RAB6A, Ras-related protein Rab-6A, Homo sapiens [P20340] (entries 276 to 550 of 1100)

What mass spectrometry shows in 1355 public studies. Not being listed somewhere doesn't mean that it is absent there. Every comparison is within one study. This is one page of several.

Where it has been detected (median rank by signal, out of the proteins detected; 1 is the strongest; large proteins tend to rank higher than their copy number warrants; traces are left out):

* A549 cells (Homo sapiens with Influenza B virus): no. 720 of 5300 (1 study)
* Jurkat cells: no. 800 of 6500 (13 studies, middle half 500 to 1800)
* stem cell-derived cerebral organoids: no. 740 of 5600 (1 study)
* RPMI-8226 cells: no. 780 of 6200 (2 studies, 690 to 870)
* bone marrow mesenchymal stromal cells: no. 690 of 4800 (2 studies, 500 to 880)
* BT-474 cells: no. 760 of 5800 (4 studies, 570 to 1100)
* EGI-1 cells: no. 760 of 5800 (1 study)
* CaOV3 cells: no. 710 of 5000 (1 study)
* Hs 578T cells: no. 750 of 5600 (2 studies, 550 to 950)
* HFFF2 cells (Homo sapiens with Human betaherpesvirus 5): no. 840 of 6800 (1 study)
* HEK293 cells: no. 780 of 6000 (42 studies, middle half 510 to 1400)
* T-ALL cells: no. 880 of 7500 (1 study)
* U251 cells: no. 830 of 6600 (2 studies, 810 to 860)
* GP2d cells: no. 800 of 6200 (1 study)
* HT-29 cells: no. 860 of 7100 (6 studies, 730 to 1300)
* iPSC-derived astrocytes (Homo sapiens with JC polyomavirus): no. 890 of 7600 (1 study)
* breast: no. 670 of 4200 (4 studies, 450 to 1100)
* HCC1937 cells: no. 660 of 4100 (1 study)
* HFF-1 cells (Homo sapiens with Monkeypox virus): no. 570 of 3000 (1 study)
* melanoma: no. 880 of 7300 (3 studies, 540 to 2000)
* iPSC-derived skeletal muscle cells: no. 350 of 1200 (1 study)
* heart left ventricle: no. 680 of 4300 (4 studies, 600 to 2700)
* MDA-MB-231 cells: no. 710 of 4700 (32 studies, middle half 560 to 1200)
* mature monocyte-derived dendritic cells: no. 640 of 3800 (1 study)
* MEG-01 cells: no. 900 of 7300 (2 studies, 860 to 930)
* OPM-2 cells: no. 950 of 8100 (1 study)
* tonsil: no. 630 of 3600 (2 studies, 610 to 650)
* mature monocyte-derived dendritic cells (Homo sapiens with human herpesvirus 1): no. 650 of 3800 (1 study)
* HepG2 cells: no. 820 of 6000 (20 studies, middle half 660 to 1300)
* pluripotent stem cells: no. 800 of 5600 (1 study)
* esophagus: no. 620 of 3400 (5 studies, 440 to 890)
* T-REx-293 cells: no. 890 of 7100 (2 studies, 630 to 1200)
* MKL-1 cells (Homo sapiens with Merkel cell polyomavirus): no. 660 of 3900 (1 study)
* kidney tubules: no. 750 of 5000 (1 study)
* duodenum: no. 390 of 1300 (2 studies, 320 to 460)
* CD8+ T cells: no. 490 of 2100 (3 studies, 330 to 930)
* skin fibroblasts: no. 680 of 4000 (6 studies, 100 to 1200)
* SH-SY5Y cells: no. 900 of 7100 (15 studies, middle half 560 to 1100)
* neutrophils: no. 610 of 3200 (3 studies, 230 to 690)
* SQ20B cells: no. 610 of 3200 (1 study)
* Ewing sarcoma cells: no. 920 of 7300 (1 study)
* Merkel cell carcinoma xenograft tumor (Homo sapiens with Mus musculus): no. 1100 of 11000 (1 study)
* OMM2.5 cells: no. 620 of 3400 (1 study)
* HFFF2 cells: no. 880 of 6700 (1 study)
* aortic valve: no. 670 of 3800 (1 study)
* liver spheroids: no. 660 of 3700 (2 studies, 630 to 690)
* AsPC-1 cells: no. 680 of 4000 (3 studies, 610 to 870)
* iPSC-derived neural stem cells (Homo sapiens with Zika virus): no. 420 of 1500 (1 study)
* monocyte-derived mature dendritic cells (Homo sapiens with Human alphaherpesvirus 1): no. 680 of 3900 (1 study)
* Hs 766T cells: no. 530 of 2400 (2 studies, 440 to 630)
* dermal fibroblasts: no. 800 of 5300 (10 studies, middle half 490 to 980)
* OMM2.3 cells: no. 640 of 3300 (1 study)
* A375R cells: no. 830 of 5600 (1 study)
* heart: no. 580 of 2800 (5 studies, 360 to 1000)
* kidney: no. 720 of 4200 (4 studies, 540 to 1300)
* ARPE-19 cells: no. 900 of 6600 (2 studies, 640 to 1200)
* NCI-H292 cells: no. 500 of 2000 (1 study)
* epidermis: no. 430 of 1400 (2 studies, 250 to 600)
* neural stem cell spheroids: no. 580 of 2600 (1 study)
* HEK293 Flp-In cells: no. 1000 of 8400 (1 study)
* bone marrow: no. 700 of 3800 (2 studies, 55 to 1300)
* Panc 10.05 cells: no. 830 of 5500 (1 study)
* foreskin fibroblasts: no. 620 of 3000 (3 studies, 280 to 820)
* GSC456 glioblastoma stem cells: no. 940 of 7000 (1 study)
* aortic smooth muscle cells: no. 820 of 5300 (1 study)
* cortical organoids: no. 790 of 4800 (5 studies, 170 to 2300)
* monocyte-derived mature dendritic cells (Homo sapiens with Human alphaherpesvirus 2): no. 710 of 3900 (1 study)
* iPSC-derived cortical neurons: no. 840 of 5500 (2 studies, 790 to 890)
* prostate: no. 780 of 4700 (2 studies, 280 to 1300)
* epidermal keratinocytes: no. 670 of 3400 (2 studies, 330 to 1000)
* SET-2 cells: no. 880 of 5900 (1 study)
* PANC-1 and stellate cell co-culture: no. 520 of 2000 (1 study)
* temporal artery: no. 750 of 4200 (1 study)
* cholangiocytes: no. 1000 of 7500 (1 study)
* iPSC-derived retinal pigment epithelium: no. 1000 of 7600 (1 study)
* Capan-2 cells: no. 570 of 2400 (3 studies, 520 to 850)
* aortic endothelial cells: no. 910 of 6100 (2 studies, 460 to 1400)
* A673 cells: no. 890 of 5900 (2 studies, 570 to 1200)
* organotypic epidermis: no. 950 of 6700 (1 study)
* HCT116 cells: no. 880 of 5700 (29 studies, middle half 600 to 1600)
* iPSC-derived cardiomyocytes: no. 790 of 4600 (8 studies, middle half 630 to 1100)
* monocyte-derived mature dendritic cells: no. 730 of 3900 (1 study)
* seminal vesicle: no. 500 of 1800 (1 study)
* semen: no. 500 of 1800 (1 study)
* iPSC-derived cardioids: no. 800 of 4600 (1 study)
* mature monocyte-derived dendritic cells (Homo sapiens with human herpesvirus 2): no. 730 of 3800 (1 study)
* pancreatic ductal adenocarcinoma cells: no. 450 of 1400 (1 study)
* fibroblastic foci: no. 610 of 2700 (1 study)
* blood platelets: no. 600 of 2600 (4 studies, 420 to 850)
* AML cells: no. 920 of 6000 (3 studies, 210 to 3200)
* HUVEC: no. 940 of 6300 (6 studies, 440 to 1300)
* peripheral blood leukocytes: no. 760 of 4100 (1 study)
* differentiated neural progenitor cells: no. 920 of 5900 (1 study)
* cultured adipocytes: no. 930 of 6000 (1 study)
* skeletal muscle myotubes: no. 700 of 3400 (2 studies, 200 to 1200)
* lymphoma cell lines: no. 1100 of 9100 (1 study)
* cardiac endothelial cells: no. 1100 of 8400 (1 study)
* gingival crevicular fluid (Homo sapiens with microbial community): no. 600 of 2500 (1 study)
* blood serum: no. 440 of 1300 (1 study)
* patient-derived tumoroids: no. 980 of 6600 (1 study)
* HLE-B3 cells: no. 820 of 4600 (1 study)
* skin tumor: no. 280 of 530 (1 study)
* A431 cells: no. 1100 of 7900 (3 studies, 450 to 1800)
* cerebral cortex: no. 820 of 4600 (6 studies, 340 to 1400)
* intestine: no. 620 of 2600 (1 study)
* U-87 MG cells: no. 880 of 5200 (4 studies, 380 to 1800)
* blood neutrophils: no. 760 of 3800 (9 studies, middle half 610 to 900)
* HepAD38 cells: no. 820 of 4400 (1 study)
* THP-1 cells (Homo sapiens with Semliki Forest virus): no. 870 of 4900 (1 study)
* JeKo-1 cells: no. 920 of 5500 (1 study)
* CD34+ bone marrow cells: no. 790 of 4100 (1 study)
* reticulocytes: no. 420 of 1200 (1 study)
* lung: no. 690 of 3100 (7 studies, 330 to 2500)
* hTERT RPE-1 cells: no. 1100 of 7100 (3 studies, 330 to 2500)
* KURAMOCHI cells: no. 890 of 5100 (1 study)
* HPAF-II cells: no. 650 of 2700 (3 studies, 100 to 960)
* MDA-MB-468 cells: no. 940 of 5600 (5 studies, 410 to 4700)
* alveoli: no. 470 of 1400 (1 study)
* induced pluripotent stem cells: no. 1100 of 7200 (19 studies, middle half 680 to 1600)
* left atrial appendage: no. 590 of 2200 (1 study)
* 22Rv1 cells: no. 890 of 5000 (8 studies, middle half 710 to 1500)
* distal colon: no. 500 of 1600 (1 study)
* leukemic stem/progenitor cells: no. 1100 of 7800 (1 study)
* NUGC cells: no. 600 of 2200 (1 study)
* lung endothelial cells: no. 1200 of 8500 (1 study)
* metastatic tumor: no. 580 of 2100 (1 study)
* A1847 cells: no. 850 of 4400 (1 study)
* PeTa cells: no. 780 of 3700 (1 study)
* MRC-5 cells (Homo sapiens with Simian adenovirus Y25 with Severe acute respiratory syndrome coronavirus 2): no. 990 of 5900 (1 study)
* HT-1080 cells: no. 910 of 5000 (5 studies, 340 to 2000)
* premotor cortex: no. 780 of 3700 (1 study)
* MIA PaCa-2 cells: no. 910 of 5000 (10 studies, middle half 600 to 1100)
* BT-549 cells: no. 990 of 5900 (4 studies, 620 to 1500)
* HK-2 cells: no. 880 of 4600 (2 studies, 600 to 1200)
* BJ fibroblasts: no. 640 of 2500 (1 study)
* H1299 cells: no. 1100 of 7300 (3 studies, 150 to 1700)
* thrombus: no. 620 of 2300 (1 study)
* exocrine pancreas: no. 990 of 5800 (2 studies, 600 to 1400)
* MEL202 R625G-DEG cells: no. 1200 of 7900 (1 study)
* left atrium: no. 950 of 5300 (1 study)
* AML blasts: no. 990 of 5800 (2 studies, 720 to 1300)
* olfactory mucosa: no. 750 of 3300 (1 study)
* LNCaP AI cells: no. 1100 of 6700 (1 study)
* T24 cells: no. 720 of 3000 (3 studies, 600 to 1300)
* OECM-1 cells: no. 1100 of 6700 (1 study)
* blood outgrowth endothelial cells: no. 1200 of 8300 (1 study)
* liver endothelial cells: no. 1200 of 8400 (1 study)
* NCI-H1975 cells: no. 980 of 5500 (2 studies, 620 to 1300)
* colon submucosa/wall: no. 720 of 3000 (1 study)
* peripheral blood mononuclear cells: no. 1000 of 5900 (5 studies, 600 to 2300)
* 2102Ep cells: no. 740 of 3200 (1 study)
* bone marrow reticulocytes: no. 550 of 1700 (1 study)
* SUIT-2 cells: no. 630 of 2300 (2 studies, 600 to 660)
* colon cancer cells: no. 1000 of 6100 (1 study)
* Calu-3 cells (Homo sapiens with Severe acute respiratory syndrome coronavirus 2): no. 1100 of 7400 (4 studies, 430 to 1200)
* lung airway cells: no. 510 of 1500 (1 study)
* bladder cancer cell lines: no. 930 of 4900 (1 study)
* mitral valve: no. 720 of 3000 (1 study)
* anus: no. 670 of 2600 (1 study)
* iPSC-derived microglia: no. 920 of 4800 (4 studies, 480 to 1400)
* colon mucosa: no. 760 of 3300 (3 studies, 480 to 960)
* liver: no. 920 of 4800 (18 studies, middle half 730 to 1300)
* HaCaT cells: no. 1100 of 6600 (5 studies, 240 to 2300)
* SEM cells: no. 1200 of 8100 (1 study)
* terminal ileum: no. 530 of 1500 (1 study)
* luminal progenitor cells: no. 1000 of 5800 (1 study)
* RERF-LC-KJ cells: no. 780 of 3300 (1 study)
* oral squamous cell carcinoma: no. 920 of 4600 (1 study)
* GAMG cells: no. 1100 of 7000 (2 studies, 980 to 1300)
* HEL92.1.7 cells: no. 1000 of 5800 (1 study)
* CFPAC-1 cells: no. 640 of 2200 (2 studies, 530 to 750)
* coronary artery smooth muscle cells: no. 830 of 3600 (2 studies, 750 to 900)
* LPS141 cells: no. 1100 of 6600 (1 study)
* Ramos cells: no. 1000 of 5500 (4 studies, 700 to 1600)
* bile: no. 620 of 2000 (2 studies, 300 to 940)
* kidney endothelial cells: no. 1300 of 8500 (1 study)
* IGROV1 cells: no. 1000 of 5200 (1 study)
* synovial fibroblasts: no. 890 of 4100 (2 studies, 800 to 970)
* brain endothelial cells: no. 1300 of 8500 (1 study)
* SW48 cells: no. 810 of 3400 (1 study)
* head and neck squamous cell carcinoma tumor: no. 1300 of 9200 (1 study)
* THP-1 macrophages: no. 980 of 4900 (7 studies, 370 to 4400)
* MRC-5 cells: no. 1100 of 5900 (1 study)
* testis: no. 1100 of 5700 (1 study)
* fibroblasts (Homo sapiens with Murine respirovirus): no. 1200 of 7300 (1 study)
* proximal colon: no. 560 of 1600 (1 study)
* ovarian carcinoma: no. 940 of 4400 (1 study)
* embryoid bodies: no. 1200 of 7200 (1 study)
* mobilized peripheral blood CD34+ cells: no. 1300 of 8300 (1 study)
* primary hepatocytes: no. 1000 of 5400 (2 studies, 900 to 1200)
* A549 cells (Homo sapiens with Simian adenovirus Y25 with Severe acute respiratory syndrome coronavirus 2): no. 1100 of 6400 (1 study)
* H226 cells: no. 800 of 3100 (1 study)
* RT-112 cells: no. 730 of 2600 (2 studies, 360 to 1100)
* SiHa cells (Homo sapiens with Human papillomavirus type 16): no. 910 of 3900 (1 study)
* hTERT-BJ-5ta fibroblasts: no. 700 of 2300 (1 study)
* A375 cells: no. 1100 of 5900 (14 studies, middle half 790 to 1500)
* tumor pericytes: no. 1100 of 5600 (1 study)
* placental villi: no. 830 of 3200 (1 study)
* HPAC cells: no. 720 of 2400 (3 studies, 440 to 1600)
* pluripotent stem cell-derived neurons: no. 940 of 4100 (1 study)
* RD cells: no. 1300 of 7700 (2 studies, 660 to 1900)
* neuroepithelial stem cells: no. 840 of 3200 (1 study)
* intrahepatic cholangiocarcinoma cell lines: no. 760 of 2700 (1 study)
* retina: no. 940 of 4100 (2 studies, 400 to 1500)
* Flp-In 293 cells: no. 1300 of 7700 (1 study)
* OVSAHO cells: no. 1000 of 5000 (1 study)
* kidney cortex: no. 890 of 3600 (2 studies, 420 to 1400)
* colorectal adenoma: no. 1100 of 5200 (2 studies, 830 to 1300)
* ileal surface epithelium: no. 480 of 1100 (1 study)
* dermal microvascular endothelial cells: no. 1200 of 6700 (2 studies, 770 to 1700)
* OVCAR-8 cells: no. 1200 of 6000 (3 studies, 74 to 1700)
* HL-60 cells: no. 1100 of 5700 (3 studies, 210 to 1200)
* olfactory neuroepithelial cells: no. 810 of 2900 (1 study)
* kidney tubular epithelial cells: no. 1400 of 9200 (1 study)
* vagina (microbial community with Homo sapiens): no. 340 of 520 (1 study)
* HAP1 cells: no. 1300 of 7000 (10 studies, middle half 840 to 2200)
* KGN cells: no. 1000 of 4600 (2 studies, 760 to 1300)
* RPE1 cells: no. 830 of 3000 (5 studies, 490 to 1700)
* colorectal cancer organoids: no. 1000 of 4600 (4 studies, 730 to 1400)
* placental villi (Homo sapiens with Zika virus): no. 860 of 3200 (1 study)
* pancreatic cancer cell lines: no. 900 of 3500 (1 study)
* KMS-34 cells: no. 1000 of 4700 (1 study)
* OCI-AML3 cells: no. 1100 of 5100 (2 studies, 170 to 2000)
* HPDE cells: no. 770 of 2500 (1 study)
* SK-MEL-239 cells: no. 1000 of 4700 (1 study)
* DLD-1 cells: no. 1000 of 4600 (7 studies, 420 to 1800)
* melanoma tumor: no. 800 of 2700 (1 study)
* MDA-MB-436 cells: no. 620 of 1600 (1 study)
* iPSC-derived myoblasts: no. 1200 of 5700 (1 study)
* WI-38 cells: no. 770 of 2500 (1 study)
* hCMEC/D3 cells: no. 1100 of 5500 (2 studies, 930 to 1300)
* A-498 cells: no. 1300 of 7400 (1 study)
* MelJuSo cells: no. 1300 of 6700 (1 study)
* tumor-associated macrophages: no. 1100 of 4700 (2 studies, 720 to 1400)
* left ventricle myocardium: no. 810 of 2700 (2 studies, 470 to 1200)
* MKN cells: no. 730 of 2200 (1 study)
* kidney tubulointerstitium: no. 1300 of 6800 (1 study)
* THP-1 cells: no. 1200 of 5500 (14 studies, middle half 760 to 1900)
* Caco-2 cells: no. 1100 of 5200 (5 studies, 260 to 2600)
* HEK293T cells: no. 1100 of 5400 (41 studies, middle half 760 to 1800)
* skin: no. 880 of 3200 (10 studies, middle half 530 to 1200)
* LN-229 cells: no. 840 of 2900 (1 study)
* ocular surface: no. 630 of 1600 (1 study)
* Ewing sarcoma xenograft tumors (Homo sapiens with Mus musculus): no. 1200 of 5600 (1 study)
* meibomian gland carcinoma cells: no. 960 of 3800 (1 study)
* glioblastoma cells: no. 950 of 3600 (7 studies, 230 to 3200)
* lung tumor: no. 1100 of 4700 (5 studies, 580 to 2200)
* LS180 cells: no. 1700 of 11000 (1 study)
* CD34+ hematopoietic stem/progenitor cells: no. 1300 of 7000 (1 study)
* KG-1a cells: no. 1200 of 6000 (1 study)
* fibroblasts (Homo sapiens with human cytomegalovirus): no. 1300 of 6600 (1 study)
* UPMM2 cells: no. 880 of 3000 (1 study)
* glomerulus: no. 690 of 1900 (3 studies, 430 to 720)
* VL-17A cells: no. 1300 of 6100 (1 study)
* KM12 cells: no. 1200 of 5500 (2 studies, 980 to 1400)
* fibroblasts: no. 1200 of 5700 (6 studies, 450 to 2100)
* U2OS cells: no. 1200 of 5200 (16 studies, middle half 740 to 1500)
* Caco-2 cells (Homo sapiens with Severe acute respiratory syndrome coronavirus 2): no. 1200 of 5100 (4 studies, 1000 to 1200)
* CD3+ T cells: no. 900 of 3100 (1 study)
* pancreatic cancer cells: no. 1300 of 6300 (3 studies, 1300 to 1400)
* prefrontal cortex: no. 660 of 1600 (3 studies, 600 to 1300)
* naive B cells: no. 940 of 3300 (2 studies)
* T2 cells: no. 1100 of 4700 (1 study)
* astrocytes (Homo sapiens with Human immunodeficiency virus 1 with Severe acute respiratory syndrome coronavirus 2): no. 1200 of 5600 (1 study)
* 3D bone model: no. 950 of 3300 (1 study)
* differentiated neurons: no. 940 of 3200 (1 study)
* craniopharyngioma: no. 990 of 3600 (1 study)
* hESC-derived organoids: no. 1400 of 7200 (1 study)
* exocrine pancreas parenchyma: no. 820 of 2500 (1 study)
* BPH1 cells: no. 660 of 1600 (1 study)
* low-grade serous ovarian carcinoma cell lines: no. 1200 of 5500 (1 study)
* SW480 and SW620 cells: no. 1000 of 3700 (1 study)
* KBM-7 cells: no. 1500 of 7500 (1 study)
* cartilage: no. 420 of 620 (1 study)
* endothelial cells: no. 870 of 2700 (2 studies, 300 to 1400)